# Stool polar metabolites of vegetarian versus omnivorous healthy human donors (HILIC, positive ion mode)

Healthy adult stool donors from a fecal microbiota bank were grouped by their usual diet, vegetarian or omnivorous, and their stool was profiled by untargeted hydrophilic-interaction LC-MS in positive ion mode. The comparison is observational: donors chose their own diets, so other lifestyle differences may come along with diet.

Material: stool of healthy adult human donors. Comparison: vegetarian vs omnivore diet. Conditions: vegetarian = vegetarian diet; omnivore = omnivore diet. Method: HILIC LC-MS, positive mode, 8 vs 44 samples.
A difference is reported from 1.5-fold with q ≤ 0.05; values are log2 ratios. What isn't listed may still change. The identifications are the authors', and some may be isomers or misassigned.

Of 149 compounds compared, none was higher and 2 lower in “vegetarian” than in “omnivore”.

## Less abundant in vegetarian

| compound | log2 fold change | consistent replicates | q |
| --- | --- | --- | --- |
| Anserine | -4.9 | 4/5 | 0.002 |
| CAR 20:0 | -3.3 | 7/8 | 5e-05 |

Anserine, a histidine-containing dipeptide found in the muscle of meat, poultry and fish, is a known dietary marker of flesh intake, so its lower level in vegetarians fits expectation. A couple of vegetarian donors did not show the drop, which could reflect occasional fish or meat consumption.